**APZ42_024862 (Uncharacterized protein), Daphnia magna**

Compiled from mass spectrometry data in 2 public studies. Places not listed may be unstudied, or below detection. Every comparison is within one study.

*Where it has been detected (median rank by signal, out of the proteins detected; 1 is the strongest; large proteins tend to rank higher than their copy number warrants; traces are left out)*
whole body [no. 510 of 4400 (1 study)]
gut [no. 1100 of 5000 (1 study)]
whole organism [no. 1600 of 2300 (1 study)]